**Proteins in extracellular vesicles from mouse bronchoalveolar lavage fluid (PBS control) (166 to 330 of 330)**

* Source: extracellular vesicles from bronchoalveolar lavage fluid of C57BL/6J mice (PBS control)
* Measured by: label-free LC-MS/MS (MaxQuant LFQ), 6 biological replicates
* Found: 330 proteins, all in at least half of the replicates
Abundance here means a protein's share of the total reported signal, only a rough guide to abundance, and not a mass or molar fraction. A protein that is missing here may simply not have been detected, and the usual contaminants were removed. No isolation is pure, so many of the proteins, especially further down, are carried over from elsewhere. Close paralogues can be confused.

| symbol | protein name | amount (ppm) | detected in |
| --- | --- | --- | --- |
| Lman1 | Protein ERGIC-53 | 540 | 6/6 |
| Atp5f1a | ATP synthase F(1) complex subunit alpha, mitochondrial | 530 | 6/6 |
| Anxa11 | Annexin A11 | 530 | 6/6 |
| Bcap31 | B-cell receptor-associated protein 31 | 520 | 6/6 |
| Gc | Vitamin D-binding protein | 520 | 6/6 |
| Rps6 | Small ribosomal subunit protein eS6 | 510 | 6/6 |
| Psma2 | Proteasome subunit alpha type-2 | 510 | 6/6 |
| Anxa6 | Annexin A6 | 510 | 6/6 |
| Rpl10/Rpl10l | Large ribosomal subunit protein uL16 | 490 | 6/6 |
| Dlst | Dihydrolipoyllysine-residue succinyltransferase component of 2-oxoglutarate dehydrogenase complex, mitochondrial | 490 | 4/6 |
| Rpl28 | Large ribosomal subunit protein eL28 | 490 | 6/6 |
| Txn | Thioredoxin | 480 | 4/6 |
| Myl12b/Myl9 | Myosin regulatory light chain 12B | 480 | 6/6 |
| Hsp90aa1 | Heat shock protein HSP 90-alpha | 480 | 6/6 |
| Dbt | Lipoamide acyltransferase component of branched-chain alpha-keto acid dehydrogenase complex, mitochondrial | 480 | 6/6 |
| Pltp | Phospholipid transfer protein | 470 | 6/6 |
| Gstm1 | Glutathione S-transferase Mu 1 | 460 | 6/6 |
| Mbl2 | Mannose-binding protein C | 450 | 6/6 |
| Rpl31 | Large ribosomal subunit protein eL31 | 450 | 6/6 |
| Klk1b16/Klk1b27 | Kallikrein 1-related peptidase b16 | 450 | 6/6 |
| Rab14 | Ras-related protein Rab-14 | 450 | 6/6 |
| H4c1 | Histone H4 | 440 | 6/6 |
| Rpl36a | Large ribosomal subunit protein eL42 | 440 | 6/6 |
| Rpl6 | Large ribosomal subunit protein eL6 | 430 | 6/6 |
| Aox3 | Aldehyde oxidase 3 | 430 | 5/6 |
| Psmc1 | 26S proteasome regulatory subunit 4 | 430 | 5/6 |
| Vim | Vimentin | 430 | 6/6 |
| Plin4 | Perilipin-4 | 420 | 6/6 |
| Rpl26 | Large ribosomal subunit protein uL24 | 420 | 6/6 |
| Psmb6 | Proteasome subunit beta type-6 | 420 | 6/6 |
| Pcbp1 | Poly(rC)-binding protein 1 | 420 | 6/6 |
| Cct6a | T-complex protein 1 subunit zeta | 420 | 4/6 |
| Pdia4 | Protein disulfide-isomerase A4 | 420 | 6/6 |
| Tcp1 | T-complex protein 1 subunit alpha | 420 | 6/6 |
| Psma1 | Proteasome subunit alpha type-1 | 400 | 6/6 |
| Cyp4b1 | Cytochrome P450 4B1 | 390 | 5/6 |
| Cd36 | Platelet glycoprotein 4 | 390 | 5/6 |
| Rpn1 | Dolichyl-diphosphooligosaccharide--protein glycosyltransferase subunit 1 | 380 | 6/6 |
| Pkm | Pyruvate kinase PKM | 380 | 6/6 |
| Eef2 | Elongation factor 2 | 380 | 6/6 |
| Cct3 | T-complex protein 1 subunit gamma | 380 | 6/6 |
| Krt19 | Keratin, type I cytoskeletal 19 | 370 | 6/6 |
| Dync1i2 | Cytoplasmic dynein 1 intermediate chain 2 | 370 | 6/6 |
| Vars1 | Valine--tRNA ligase | 370 | 6/6 |
| Cyb5r3 | NADH-cytochrome b5 reductase 3 | 360 | 6/6 |
| Ogdh | 2-oxoglutarate dehydrogenase complex component E1 | 350 | 6/6 |
| Asah1 | Acid ceramidase | 350 | 6/6 |
| Dars1 | Aspartate--tRNA ligase, cytoplasmic | 350 | 6/6 |
| Rhoa/Rhoc | Transforming protein RhoA | 340 | 6/6 |
| Apod | Apolipoprotein D | 340 | 6/6 |
| Rab11a/Rab11b | Ras-related protein Rab-11A | 340 | 6/6 |
| Rps2 | Small ribosomal subunit protein uS5 | 330 | 6/6 |
| Psmc6 | 26S proteasome regulatory subunit 10B | 330 | 6/6 |
| Rps28 | Small ribosomal subunit protein eS28 | 330 | 6/6 |
| Tgfbi | Transforming growth factor-beta-induced protein ig-h3 | 330 | 4/6 |
| Anxa4 | Annexin A4 | 320 | 6/6 |
| Idh1 | Isocitrate dehydrogenase [NADP] cytoplasmic | 310 | 6/6 |
| Rpl34 | Large ribosomal subunit protein eL34 | 300 | 6/6 |
| Clca1 | Calcium-activated chloride channel regulator 1 | 300 | 4/6 |
| Ruvbl2 | RuvB-like 2 | 300 | 6/6 |
| C9 | Complement component C9 | 300 | 6/6 |
| Ak1 | Adenylate kinase isoenzyme 1 | 290 | 6/6 |
| Psma6 | Proteasome subunit alpha type-6 | 290 | 6/6 |
| Sptan1 | Spectrin alpha chain, non-erythrocytic 1 | 290 | 6/6 |
| Tpi1 | Triosephosphate isomerase | 280 | 5/6 |
| Psmd3 | 26S proteasome non-ATPase regulatory subunit 3 | 280 | 5/6 |
| Dstn | Destrin | 280 | 6/6 |
| Sar1a | Small COPII coat GTPase SAR1A | 280 | 6/6 |
| F2 | Prothrombin | 280 | 6/6 |
| Tagln2 | Transgelin-2 | 270 | 6/6 |
| Lcp1/Pls3 | Plastin-2 | 260 | 6/6 |
| H2ac20/Hist2h2aa1/H2ac21 | Histone H2A type 2-C | 260 | 5/6 |
| Rpl24 | Large ribosomal subunit protein eL24 | 260 | 5/6 |
| Cavin2 | Caveolae-associated protein 2 | 260 | 5/6 |
| Dctn1 | Dynactin subunit 1 | 250 | 6/6 |
| Rpl23 | Large ribosomal subunit protein uL14 | 250 | 6/6 |
| H2-Q8/H2-Q7/H2-D1/… | H-2 class I histocompatibility antigen, Q8 alpha chain | 250 | 6/6 |
| Dlat | Dihydrolipoyllysine-residue acetyltransferase component of pyruvate dehydrogenase complex, mitochondrial | 240 | 3/6 |
| Ca6 | Carbonic anhydrase 6 | 240 | 5/6 |
| Prdx6 | Peroxiredoxin-6 | 230 | 6/6 |
| Klkb1 | Plasma kallikrein | 230 | 6/6 |
| Psmd12 | 26S proteasome non-ATPase regulatory subunit 12 | 230 | 6/6 |
| Fmo1 | Flavin-containing monooxygenase 1 | 230 | 5/6 |
| Ftl1 | Ferritin light chain 1 | 220 | 5/6 |
| Ganab | Neutral alpha-glucosidase AB | 210 | 6/6 |
| Mycbp | c-Myc-binding protein | 210 | 5/6 |
| Tmem109 | Voltage-gated monoatomic cation channel TMEM109 | 200 | 4/6 |
| Hspa9 | Stress-70 protein, mitochondrial | 200 | 4/6 |
| Hnrnpc | Heterogeneous nuclear ribonucleoproteins C1/C2 | 200 | 5/6 |
| Psma7 | Proteasome subunit alpha type-7 | 200 | 4/6 |
| Cyp2s1 | Cytochrome P450 2S1 | 200 | 6/6 |
| Mbnl1/Mbnl2/Mbnl3 | Muscleblind-like protein 1 | 200 | 6/6 |
| Iqgap1 | Ras GTPase-activating-like protein IQGAP1 | 200 | 6/6 |
| Rps10 | Small ribosomal subunit protein eS10 | 190 | 5/6 |
| F13a1 | Coagulation factor XIII A chain | 190 | 6/6 |
| Sec22b | Vesicle-trafficking protein SEC22b | 190 | 6/6 |
| Rpl7a | Large ribosomal subunit protein eL8 | 180 | 5/6 |
| Decr1 | 2,4-dienoyl-CoA reductase [(3E)-enoyl-CoA-producing], mitochondrial | 180 | 5/6 |
| Acly | ATP-citrate synthase | 180 | 6/6 |
| Dctn2 | Dynactin subunit 2 | 180 | 6/6 |
| Arf2/Arf1/Arf3 | ADP-ribosylation factor 2 | 180 | 6/6 |
| Enpep | Glutamyl aminopeptidase | 170 | 6/6 |
| Copg1 | Coatomer subunit gamma-1 | 170 | 5/6 |
| Icam1 | Intercellular adhesion molecule 1 | 170 | 5/6 |
| Lum | Lumican | 170 | 3/6 |
| Kif5b | Kinesin-1 heavy chain | 170 | 6/6 |
| Dpp4 | Dipeptidyl peptidase 4 | 170 | 5/6 |
| P06330 | Ig heavy chain V region AC38 205.12 | 160 | 6/6 |
| Rab5c | Ras-related protein Rab-5C | 160 | 6/6 |
| Nucb1 | Nucleobindin-1 | 160 | 6/6 |
| Dync2h1 | Cytoplasmic dynein 2 heavy chain 1 | 150 | 6/6 |
| Rtcb | RNA-splicing ligase RtcB homolog | 150 | 6/6 |
| Ywhag | 14-3-3 protein gamma | 150 | 6/6 |
| Tln1 | Talin-1 | 150 | 6/6 |
| Srp54 | Signal recognition particle subunit SRP54 | 140 | 5/6 |
| Nudc | Nuclear migration protein nudC | 140 | 6/6 |
| Qsox1 | Sulfhydryl oxidase 1 | 130 | 6/6 |
| Stt3a | Dolichyl-diphosphooligosaccharide--protein glycosyltransferase subunit STT3A | 130 | 6/6 |
| Sqor | Sulfide:quinone oxidoreductase, mitochondrial | 130 | 6/6 |
| Ap2b1/Ap1b1 | AP-2 complex subunit beta | 130 | 5/6 |
| C4b | Complement C4-B | 130 | 4/6 |
| Aimp1 | Aminoacyl tRNA synthase complex-interacting multifunctional protein 1 | 130 | 4/6 |
| Rps26 | Small ribosomal subunit protein eS26 | 130 | 3/6 |
| Jchain | Immunoglobulin J chain | 120 | 4/6 |
| Rab8a | Ras-related protein Rab-8A | 120 | 4/6 |
| C8a | Complement component C8 alpha chain | 120 | 6/6 |
| Slc34a2 | Sodium-dependent phosphate transport protein 2B | 120 | 5/6 |
| Ywhab | 14-3-3 protein beta/alpha | 120 | 6/6 |
| Nherf1 | Na(+)/H(+) exchange regulatory cofactor NHE-RF1 | 110 | 4/6 |
| Myof | Myoferlin | 110 | 6/6 |
| Eef1e1 | Eukaryotic translation elongation factor 1 epsilon-1 | 110 | 4/6 |
| Sbp | Prostatic spermine-binding protein | 110 | 3/6 |
| Ugdh | UDP-glucose 6-dehydrogenase | 110 | 6/6 |
| Dnajb6/Dnajb3/Dnajb2 | DnaJ homolog subfamily B member 6 | 100 | 5/6 |
| Copa | Coatomer subunit alpha | 100 | 6/6 |
| Pdia6 | Protein disulfide-isomerase A6 | 100 | 4/6 |
| Ckmt2 | Creatine kinase S-type, mitochondrial | 100 | 6/6 |
| Eif3l | Eukaryotic translation initiation factor 3 subunit L | 97 | 3/6 |
| Atp5pb | ATP synthase peripheral stalk subunit b, mitochondrial | 92 | 4/6 |
| Ywhae | 14-3-3 protein epsilon | 91 | 4/6 |
| Tmed2 | Transmembrane emp24 domain-containing protein 2 | 89 | 5/6 |
| Ift81 | Intraflagellar transport protein 81 homolog | 89 | 6/6 |
| Dnaja4 | DnaJ homolog subfamily A member 4 | 89 | 6/6 |
| Picalm | Phosphatidylinositol-binding clathrin assembly protein | 89 | 5/6 |
| Nucb2 | Nucleobindin-2 | 88 | 6/6 |
| Rdx | Radixin | 88 | 5/6 |
| Copb2 | Coatomer subunit beta' | 85 | 6/6 |
| Plin3 | Perilipin-3 | 84 | 4/6 |
| Pabpc1 | Polyadenylate-binding protein 1 | 84 | 4/6 |
| Glud1 | Glutamate dehydrogenase 1, mitochondrial | 84 | 4/6 |
| Psma5 | Proteasome subunit alpha type-5 | 83 | 3/6 |
| Mfge8 | Lactadherin | 82 | 5/6 |
| Rab35 | Ras-related protein Rab-35 | 77 | 6/6 |
| Gpx4 | Phospholipid hydroperoxide glutathione peroxidase GPX4 | 76 | 5/6 |
| Lman2 | Vesicular integral-membrane protein VIP36 | 76 | 6/6 |
| Selenop | Selenoprotein P | 68 | 3/6 |
| Cfi | Complement factor I | 67 | 4/6 |
| Eif3b | Eukaryotic translation initiation factor 3 subunit B | 65 | 3/6 |
| Elapor1 | Endosome/lysosome-associated apoptosis and autophagy regulator 1 | 59 | 6/6 |
| Arrdc1 | Arrestin domain-containing protein 1 | 56 | 3/6 |
| Prpsap2 | Phosphoribosyl pyrophosphate synthase-associated protein 2 | 55 | 3/6 |
| Cdh13 | Cadherin-13 | 49 | 4/6 |
| Rars1 | Arginine--tRNA ligase, cytoplasmic | 48 | 3/6 |
| F12 | Coagulation factor XII | 36 | 4/6 |
| Tpm3 | Tropomyosin alpha-3 chain | 30 | 3/6 |